== NOP53 – Apolipoprotein E, Felis catus ==

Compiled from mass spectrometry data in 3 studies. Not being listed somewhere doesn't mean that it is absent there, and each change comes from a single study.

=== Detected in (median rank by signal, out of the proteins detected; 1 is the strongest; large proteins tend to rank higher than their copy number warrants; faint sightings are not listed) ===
  renal medulla [rank 91 of 2400 (1 study)]
  blood serum [rank 45 of 140 (1 study)]
  renal cortex [rank 350 of 2600 (1 study)]
  brain [rank 500 of 1300 (1 study)]